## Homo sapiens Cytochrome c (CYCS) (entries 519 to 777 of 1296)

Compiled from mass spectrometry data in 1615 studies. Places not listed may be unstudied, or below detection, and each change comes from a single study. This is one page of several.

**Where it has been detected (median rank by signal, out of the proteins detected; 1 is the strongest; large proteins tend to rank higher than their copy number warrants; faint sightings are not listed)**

• 293T cells (Homo sapiens with Severe acute respiratory syndrome coronavirus 2) | #1100 of 7600 (1 study)
• cancer cell lines | #1000 of 6900 (2 studies, 240 to 1800)
• iPSC-derived skeletal muscle cells | #420 of 1200 (1 study)
• conventional CD4+ T cells | #680 of 3000 (1 study)
• COR-L24 cells | #1100 of 8500 (1 study)
• Ishikawa cells | #910 of 5400 (2 studies, 120 to 1700)
• feces | #310 of 610 (1 study)
• fibroblasts (Homo sapiens with human cytomegalovirus) | #1000 of 6600 (1 study)
• HPNE cells | #880 of 4900 (1 study)
• granulosa cells | #790 of 4000 (4 studies, 450 to 1800)
• bone marrow mesenchymal stromal cells | #870 of 4800 (2 studies, 360 to 1400)
• C1R cells | #590 of 2200 (1 study)
• monocyte-derived mature dendritic cells (Homo sapiens with Human alphaherpesvirus 1) | #780 of 3900 (1 study)
• MRC-5 cells (Homo sapiens with Simian adenovirus Y25 with Severe acute respiratory syndrome coronavirus 2) | #970 of 5900 (1 study)
• CHLA-266 cells | #660 of 2700 (1 study)
• RPE1 cells | #700 of 3000 (5 studies, 220 to 1300)
• peripheral blood leukemia cells | #950 of 5600 (3 studies, 730 to 1000)
• uterine fluid | #620 of 2400 (1 study)
• OE33 cells | #860 of 4600 (2 studies, 77 to 1600)
• OE19 cells | #720 of 3200 (1 study)
• MCF7 and T47D cells | #1100 of 7400 (1 study)
• proximal colon | #500 of 1600 (1 study)
• adipose tissue mast cells | #700 of 3000 (1 study)
• mature monocyte-derived dendritic cells (Homo sapiens with human herpesvirus 1) | #790 of 3800 (1 study)
• luminal progenitor cells | #980 of 5800 (1 study)
• HMy2.C1R cells | #1100 of 7700 (1 study)
• A549-hACE2 cells (Homo sapiens with Severe acute respiratory syndrome coronavirus 2) | #1100 of 6700 (1 study)
• MOLT-4 cells | #960 of 5600 (2 studies, 440 to 1500)
• bone marrow reticulocytes | #540 of 1700 (1 study)
• Ewing sarcoma xenograft tumors (Homo sapiens with Mus musculus) | #970 of 5600 (1 study)
• T cells | #790 of 3700 (7 studies, 85 to 1800)
• SUP-T1 cells | #670 of 2700 (2 studies, 270 to 1100)
• induced regulatory T cells | #770 of 3500 (1 study)
• neural progenitor cells | #990 of 5700 (5 studies, 210 to 1200)
• skin-derived mast cells | #840 of 4100 (1 study)
• endometrial stromal cells | #470 of 1300 (1 study)
• distal colon | #520 of 1600 (1 study)
• craniopharyngioma | #790 of 3600 (1 study)
• iPSC-derived cortical neurons | #970 of 5500 (2 studies, 630 to 1300)
• kidney stone | #260 of 400 (1 study)
• hTERT RPE-1 cells | #1100 of 7100 (3 studies, 260 to 1300)
• A1847 cells | #880 of 4400 (1 study)
• iPSC-derived cardiac cells | #1100 of 6800 (1 study)
• femoral artery | #810 of 3600 (1 study)
• TT cells | #1200 of 8100 (1 study)
• HBEC3-KT cells | #910 of 4600 (1 study)
• A549-ACE2 cells | #1000 of 5700 (3 studies, 380 to 2500)
• hCMEC/D3 cells | #1000 of 5500 (2 studies, 340 to 1700)
• ovarian carcinoma | #890 of 4400 (1 study)
• lymph node | #610 of 2000 (1 study)
• A549 cells (Homo sapiens with Severe acute respiratory syndrome coronavirus 2) | #860 of 4100 (4 studies, 380 to 2100)
• pericytes (Homo sapiens with Human immunodeficiency virus 1 with Severe acute respiratory syndrome coronavirus 2) | #1100 of 6500 (1 study)
• Capan-2 cells | #820 of 3700 (2 studies, 490 to 1200)
• monocyte-derived dendritic cells | #630 of 2100 (1 study)
• A549-ACE2 cells (Homo sapiens with Severe acute respiratory syndrome coronavirus 2) | #1000 of 5700 (3 studies, 330 to 2600)
• OCI-AML2 cells | #990 of 5200 (2 studies, 800 to 1200)
• placental villi | #780 of 3200 (1 study)
• CD8+ CAR-T cells | #1100 of 6400 (1 study)
• lung | #730 of 2900 (10 studies, middle half 460 to 900)
• LN-229 cells | #610 of 2000 (2 studies, 560 to 660)
• thyroid gland | #870 of 4000 (3 studies, 740 to 1400)
• pancreatic β-like cell spheroids | #670 of 2400 (1 study)
• 1BR3-hTERT cells | #1200 of 7400 (1 study)
• T2 cells | #950 of 4700 (1 study)
• glomerulus | #560 of 1600 (4 studies, 440 to 870)
• ERα-CALUX cells | #960 of 4700 (1 study)
• tumor pericytes | #1000 of 5600 (1 study)
• synovial membrane | #1200 of 7000 (1 study)
• ABC-1 cells | #810 of 3300 (1 study)
• terminal ileum | #550 of 1500 (1 study)
• cardiac fibroblasts | #790 of 3200 (2 studies, 620 to 960)
• LNCaP-abl cells | #610 of 1900 (1 study)
• T-ALL cells | #970 of 4800 (2 studies, 840 to 1100)
• U2OS cells | #1000 of 5400 (17 studies, middle half 440 to 1400)
• iPSC-derived endothelial cells | #1200 of 6700 (1 study)
• astrocytes | #890 of 4000 (3 studies, 580 to 1000)
• WM239A cells | #1200 of 7200 (1 study)
• skeletal muscle organoids | #430 of 920 (1 study)
• SCC61 cells | #820 of 3300 (1 study)
• hESC-derived organoids | #1200 of 7200 (1 study)
• HaCaT cells (Homo sapiens with Human alphaherpesvirus 1) | #1100 of 5800 (1 study)
• surgical drain fluid | #590 of 1700 (1 study)
• KM12L4a cells | #1100 of 5600 (1 study)
• NCH82 cells | #730 of 2600 (1 study)
• SQ20B cells | #820 of 3200 (1 study)
• B cells | #780 of 2900 (3 studies, 710 to 1900)
• tear fluid | #700 of 2400 (3 studies, 280 to 1200)
• RKO cells | #1100 of 5200 (9 studies, middle half 690 to 1600)
• hepatocyte spheroids | #820 of 3200 (3 studies, 680 to 990)
• spleen | #830 of 3200 (1 study)
• induced hepatocytes | #1100 of 5900 (1 study)
• HCA2 fibroblasts | #660 of 2000 (1 study)
• leukocytes | #440 of 880 (1 study)
• HEK293T cells (Homo sapiens with Human immunodeficiency virus 2) | #420 of 820 (1 study)
• epidermis | #600 of 1700 (4 studies, 300 to 1100)
• 451Lu cells | #940 of 4000 (1 study)
• HFFF-TERT fibroblasts | #1200 of 6900 (2 studies, 710 to 1800)
• sweat | #450 of 920 (2 studies, 440 to 460)
• monocyte-derived mature dendritic cells (Homo sapiens with Human alphaherpesvirus 2) | #930 of 3900 (1 study)
• OMM2.5 cells | #870 of 3400 (1 study)
• JHOC-5 cells | #1200 of 6900 (2 studies, 530 to 2000)
• ocular surface | #600 of 1600 (1 study)
• coronary artery | #450 of 880 (1 study)
• Huh7 cells (Homo sapiens with Severe acute respiratory syndrome coronavirus 2) | #1200 of 5900 (2 studies, 640 to 1700)
• glomeruli | #610 of 1600 (3 studies, 250 to 790)
• dermal fibroblasts | #1100 of 5300 (8 studies, middle half 600 to 1700)
• C-33 A cells | #560 of 1400 (1 study)
• anus | #770 of 2600 (1 study)
• HFFF-TERT fibroblasts (Homo sapiens with Vaccinia virus) | #1300 of 6900 (2 studies, 690 to 1900)
• BE(2)-C cells | #1100 of 5400 (2 studies, 300 to 2000)
• lung alveoli | #630 of 1700 (1 study)
• LM2 cells | #1300 of 7400 (1 study)
• skeletal muscle myotubes | #920 of 3600 (1 study)
• brown adipocytes | #850 of 3100 (1 study)
• cervical squamous cell carcinoma cells | #1200 of 6300 (1 study)
• blood neutrophils | #960 of 3800 (9 studies, middle half 770 to 1400)
• THP-1 cells (Homo sapiens with Semliki Forest virus) | #1100 of 4900 (1 study)
• coronary artery smooth muscle cells | #940 of 3600 (2 studies, 930 to 950)
• MEL202 R625G-DEG cells | #1400 of 7900 (1 study)
• UM-UC-3 cells | #1000 of 4100 (2 studies, 730 to 1300)
• dermal microvascular endothelial cells | #1300 of 6700 (2 studies, 870 to 1700)
• cortex-derived Silk-Ovarioids | #380 of 580 (1 study)
• MKN cells | #740 of 2200 (1 study)
• activated CD4+ T cells | #930 of 3400 (1 study)
• mature monocyte-derived dendritic cells (Homo sapiens with human herpesvirus 2) | #980 of 3800 (1 study)
• LS1034 cells | #1400 of 7900 (1 study)
• KURAMOCHI cells | #1100 of 5100 (1 study)
• CD34+ bone marrow cells | #1000 of 4100 (1 study)
• lymph node perfusate | #610 of 1500 (1 study)
• neutrophils | #860 of 2800 (4 studies, 610 to 1600)
• bronchial epithelial cells | #980 of 3700 (3 studies, 940 to 1500)
• SK-OV-3 cells | #940 of 3400 (6 studies, 330 to 1500)
• meninges | #850 of 2800 (2 studies, 300 to 1400)
• HEK293T cells (Homo sapiens with Human immunodeficiency virus 1) | #460 of 800 (1 study)
• meningioma | #750 of 2100 (1 study)
• SUIT-2.028 cells | #680 of 1700 (1 study)
• myoblasts | #840 of 2700 (2 studies, 410 to 1300)
• bronchoalveolar lavage fluid | #710 of 1900 (2 studies, 330 to 1100)
• adipocytes | #1000 of 3700 (2 studies, 580 to 1400)
• HUVEC-CS cells | #1300 of 5900 (1 study)
• HEL92.1.7 cells | #1300 of 5800 (1 study)
• synovial fibroblasts | #1000 of 4100 (2 studies, 380 to 1700)
• breast | #840 of 2600 (5 studies, 570 to 1400)
• HBLAK cells | #810 of 2400 (1 study)
• SD-1 cells | #1300 of 5700 (1 study)
• Burkitt lymphoma tumor | #1200 of 4900 (1 study)
• NB1 cells | #1500 of 8300 (2 studies, 300 to 2700)
• OECM-1 cells | #1400 of 6700 (1 study)
• pericytes | #1300 of 6500 (1 study)
• sural nerve | #510 of 920 (1 study)
• HFF-1 cells (Homo sapiens with Monkeypox virus) | #920 of 3000 (1 study)
• bronchial epithelial cells (Homo sapiens with Severe acute respiratory syndrome-related coronavirus) | #1200 of 5400 (1 study)
• UPMM3 cells | #950 of 3200 (1 study)
• small intestine epithelium | #500 of 890 (1 study)
• bone marrow | #1000 of 3800 (2 studies, 1000 to 1100)
• GP2d cells | #1300 of 6200 (1 study)
• UT-7 cells | #1300 of 5900 (1 study)
• Mono-Mac-6 cells | #1300 of 6000 (1 study)
• KGN cells | #1100 of 4100 (3 studies, 800 to 1200)
• monocytes (Homo sapiens with Zika virus) | #910 of 2800 (1 study)
• EGI-1 cells | #1300 of 5800 (1 study)
• AsPC-1 cells | #970 of 3200 (2 studies, 820 to 1100)
• urothelial cells | #1500 of 7500 (1 study)
• OCI-AML5 cells | #1300 of 5900 (1 study)
• PLB-985 cells | #1300 of 5900 (1 study)
• mesenchymal stem cells | #1200 of 4800 (4 studies, 230 to 2500)
• iPSC-derived midbrain progenitor cells | #1400 of 6700 (1 study)
• lung airway cells | #670 of 1500 (1 study)
• pleura | #1300 of 5500 (1 study)
• Hs68 cells | #590 of 1200 (1 study)
• podocytes | #900 of 2700 (2 studies, 430 to 1400)
• iPSC-derived cardiomyocyte differentiation culture | #1200 of 4400 (1 study)
• JSQ-3 cells | #1000 of 3300 (1 study)
• bone marrow stromal cells | #930 of 2800 (2 studies, 300 to 1600)
• BxPC-3 cells | #1000 of 3300 (3 studies, 1000 to 1400)
• urothelial tumor cells | #1100 of 3700 (1 study)
• cortical neurons | #820 of 2200 (1 study)
• PL-21 cells | #1300 of 5700 (1 study)
• brainstem organoids | #980 of 3000 (1 study)
• bronchial epithelial cells (Homo sapiens with Severe acute respiratory syndrome coronavirus 2) | #1300 of 5400 (1 study)
• BPH1 cells | #710 of 1600 (1 study)
• urothelial cells (Homo sapiens with BK polyomavirus) | #1600 of 7500 (1 study)
• differentiated neurons | #1000 of 3200 (1 study)
• mature scar | #680 of 1400 (1 study)
• pluripotent stem cell-derived neurons | #1200 of 4100 (1 study)
• GSC456 glioblastoma stem cells | #1500 of 7000 (1 study)
• stem cell-derived islets | #1200 of 4700 (1 study)
• Flp-In 293 cells | #1600 of 7700 (1 study)
• WM-266-4 cells | #900 of 2500 (1 study)
• liver spheroids | #1100 of 3700 (2 studies, 450 to 1800)
• skull | #1200 of 4200 (2 studies, 1100 to 1300)
• ARPE-19 cells | #1500 of 6600 (2 studies, 540 to 2400)
• RPTEC/TERT1 cells | #1100 of 3300 (2 studies, 670 to 1400)
• MDA-MB-231-LM2 cells | #1400 of 5600 (1 study)
• pancreatic stroma | #820 of 2000 (1 study)
• SUIT-2 cells | #920 of 2500 (1 study)
• H226 cells | #1000 of 3100 (1 study)
• skin mast cells | #1000 of 2900 (1 study)
• 786-O cells | #680 of 1400 (2 studies, 190 to 1200)
• ML-2 cells | #1400 of 5800 (1 study)
• SKM-1 cells | #1400 of 6000 (1 study)
• menstrual blood-derived mesenchymal stem cells | #670 of 1300 (1 study)
• HLE-B3 cells | #1300 of 4600 (1 study)
• SIG-M5 cells | #1400 of 5800 (1 study)
• wound fluid | #520 of 750 (1 study)
• AML blasts | #1500 of 5800 (2 studies, 710 to 2200)
• 3D intestinal model | #630 of 1100 (1 study)
• Caco-2 cells (Homo sapiens with Severe acute respiratory syndrome coronavirus 2) | #1400 of 5200 (3 studies, 950 to 1800)
• RD cells (Homo sapiens with Enterovirus A71) | #980 of 2600 (1 study)
• Hs 766T cells | #1000 of 2700 (1 study)
• OPM-2 cells | #1700 of 8100 (1 study)
• Hs 578T cells | #1500 of 5800 (1 study)
• iPS cells | #1200 of 3800 (4 studies, 380 to 1300)
• low-density neutrophils | #1100 of 3200 (1 study)
• trophoblast stem cells | #1400 of 5200 (2 studies, 410 to 2400)
• oral squamous cell carcinoma tissue | #800 of 1700 (1 study)
• renal proximal tubular epithelial cells (Homo sapiens with BK polyomavirus) | #1700 of 7500 (1 study)
• tonsil | #1200 of 3600 (2 studies, 1100 to 1200)
• SET-2 cells | #1500 of 5900 (1 study)
• visceral adipose tissue | #930 of 2300 (3 studies, 470 to 1000)
• Kasumi-1 cells | #1300 of 4500 (3 studies, 470 to 1800)
• gastric tumor tissue immune cells | #800 of 1600 (1 study)
• HL-60 cells | #1300 of 4600 (6 studies, 160 to 2000)
• MM6 cells | #1500 of 5900 (1 study)
• saliva | #600 of 900 (5 studies, 340 to 760)
• chorionic villi | #780 of 1500 (1 study)
• UPMD2 cells | #1100 of 3200 (1 study)
• urothelial tumoroids | #1200 of 3800 (1 study)
• dermis | #850 of 1800 (2 studies, 330 to 1400)
• LP-1 cells | #1800 of 8100 (1 study)
• NCI-H929 cells | #1900 of 8500 (1 study)
• HFF cells infected with parasites (Toxoplasma gondii with Homo sapiens) | #1300 of 4000 (1 study)
• CD8+ T cells | #940 of 2100 (3 studies, 580 to 1100)
• skull bone marrow | #1400 of 4300 (1 study)
• aqueous humor | #680 of 1100 (3 studies, 540 to 1200)
• endometrial organoids | #670 of 1100 (1 study)
• gingiva | #780 of 1400 (1 study)
• aortic smooth muscle cells | #1500 of 5300 (1 study)
• kidney tubular epithelial cells | #2000 of 9200 (1 study)
• fibroblastic foci | #940 of 2000 (2 studies, 640 to 1200)
• lymphoblastoid cells | #1300 of 3600 (2 studies, 1000 to 1500)
• honeycomb cyst airway | #1300 of 3500 (1 study)
• RT-112 cells | #1100 of 2600 (2 studies, 900 to 1200)
• SGBS preadipocytes | #1100 of 2600 (1 study)
• renal proximal tubular epithelial cells | #1800 of 7500 (1 study)
• UPMM2 cells | #1200 of 3000 (1 study)
• SK-MEL-239 cells | #1500 of 4700 (1 study)
• VM-Cub-1 cells | #1100 of 2400 (1 study)
• monocytes | #1200 of 2900 (4 studies, 1100 to 1300)
• iris | #1100 of 2800 (1 study)
• urine | #1000 of 2200 (3 studies, 800 to 1300)
• MUTZ-3 cells | #1400 of 4200 (1 study)
• metastatic tumor | #1000 of 2100 (1 study)
• KBM-7 cells | #1900 of 7500 (1 study)
• HGEK-16 gingival keratinocytes | #1200 of 3100 (1 study)
• olfactory mucosa | #1300 of 3300 (1 study)
• oocytes | #970 of 1900 (1 study)
• gastric tumor stroma | #880 of 1500 (1 study)
• MDA-MB-435 cells | #1000 of 2000 (1 study)